== PP_2422 Carboxymuconolactone decarboxylase-like domain-containing protein, Pseudomonas putida ==

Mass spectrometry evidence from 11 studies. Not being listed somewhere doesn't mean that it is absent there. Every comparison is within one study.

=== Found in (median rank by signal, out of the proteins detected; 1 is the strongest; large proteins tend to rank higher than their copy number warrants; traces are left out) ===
  cultured cells [#1100 of 2100 (9 studies, middle half 1000 to 1400)]

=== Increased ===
  fleQ deletion vs parent strain [engineered Pseudomonas putida KT2440 strain 2162 cells]: 2.4x (n=4)
  gacA deletion vs parent strain [engineered Pseudomonas putida KT2440 strain 2162 cells]: 2.1x (n=4)
  evolved strain LSM1 vs parental strain JE3692, both in high sugar mixture medium [cells of engineered Pseudomonas putida KT2440 strains]: 2.3x (n=4)
  24 h vs 8 h in tubes [Pseudomonas putida KT2440 engineered strain 2595]: 2x (n=3)

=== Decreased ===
  L-malate added to D-alanine vs D-alanine alone [engineered Pseudomonas putida KT2440 strain grown in M9 minimal medium]: 2.2x (n=3)
  isoprenol vs no isoprenol [Pseudomonas putida KT2440 strain HGL0496 cultured in M9 glucose medium]: 1.6x (n=3)
  isoprenol vs no isoprenol [Pseudomonas putida KT2440 strain HGL0500 cultured in M9 glucose medium]: 3.3x (n=3)
  isoprenol vs no isoprenol [Pseudomonas putida KT2440 strain HGL0638 cultured in M9 glucose medium]: 2.6x (n=3)
  isoprenol vs no isoprenol [Pseudomonas putida KT2440 strain HGL0640 cultured in M9 glucose medium]: 4.5x (n=3)
  48 h vs 8 h in deepwell plates [Pseudomonas putida KT2440 engineered strain 2595]: 6.6x (n=3)
  CRISPRi of PP_0812, PP_1769 vs control strain [Pseudomonas putida KT2440 isoprenol-producing CRISPRi strains]: 15x (n=3)
  CRISPRi of PP_0812, PP_4189 vs control strain [Pseudomonas putida KT2440 isoprenol-producing CRISPRi strains]: 15x (n=3)
  CRISPRi of PP_0813, PP_0814, PP_1769 vs control strain [Pseudomonas putida KT2440 isoprenol-producing CRISPRi strains]: 12x (n=3)
  CRISPRi PP_0812+PP_0815+PP_2136 vs control strain [Pseudomonas putida KT2440 CRISPRi strains engineered for isoprenol production]: quantified only in control (n=3)
  CRISPRi PP_0812+PP_2136 vs control strain [Pseudomonas putida KT2440 CRISPRi strains engineered for isoprenol production]: quantified only in control (n=3)
  50 uM PQQ vs DMSO, start-phase culture [Pseudomonas putida KT2440 cells]: 1.9x (n=4)
  acetate vs glucose as sole carbon source [rhamnolipid-producing Pseudomonas putida JAG1 (KT2440 derivative) cells grown in M9 mineral medium]: 1.9x (n=5)
  acetate-evolved clone vs parental strain, both grown in 100 mM acetate [genome-reduced Pseudomonas putida KT2440 SEM1.4 cells grown on acetate minimal medium]: 17x (n=4)
  gacA E197K and fabB L77P double mutant vs parental strain, both grown in 100 mM acetate [genome-reduced Pseudomonas putida KT2440 SEM1.4 cells grown on acetate minimal medium]: 7.8x (n=4)